Citrate synthase (gltA) in Staphylococcus aureus

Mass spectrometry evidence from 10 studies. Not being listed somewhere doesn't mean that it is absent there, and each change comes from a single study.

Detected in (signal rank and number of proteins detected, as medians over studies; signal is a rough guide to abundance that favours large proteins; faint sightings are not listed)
- cultured cells  rank 250 of 1300 (8 studies, middle half 90 to 330)

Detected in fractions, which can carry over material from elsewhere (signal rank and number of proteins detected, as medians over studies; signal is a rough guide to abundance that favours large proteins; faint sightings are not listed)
- cultured cells, cell surface  rank 120 of 560 (1 study)

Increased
- Stk1 (pknB) disruption vs control sdrE disruption, in Staphylococcus aureus USA300 JE2 transposon mutants grown overnight in Todd Hewitt broth: 1.5x (n=4)
- xdrA mutant vs wild type, stationary phase (15 h), in secreted proteins (TCA-precipitated culture supernatant) of Staphylococcus aureus USA300 LAC grown in TSB for 15 h: 3.4x (n=3)
- 6 h vs 3 h of growth, in cells of Staphylococcus aureus USA300 LAC grown in TSB: 5.5x (n=4)
- 16 h vs 3 h of growth, in cells of Staphylococcus aureus USA300 LAC grown in TSB: 8.1x (n=4)
- 16 h vs 3 h of growth, in secreted proteins from Staphylococcus aureus USA300 LAC cultures grown in TSB: 13x (n=4)
- growth on bovine serum vs growth on BHI, in Staphylococcus aureus JE2 (MRSA) cultures grown on agar: 3.3x (n=5)

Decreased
- pooled human serum (2 h) vs RPMI 1640 medium (2 h), in Staphylococcus aureus strain BPH2760 cultured cells: 1.8x (n=6)
- 500 µM 2,2-dipyridyl (6 h) vs untreated, in Staphylococcus aureus USA300 LAC wild-type cells grown in TSB: 7.1x (n=3)
- cefazolin (16 µg/mL) vs untreated, in Staphylococcus aureus USA300 JE2 cultures in BHI broth: 1.8x (n=3)
- growth in milk vs growth on bovine serum, in Staphylococcus aureus JE2 (MRSA) cultures grown on agar: 4.5x (n=5)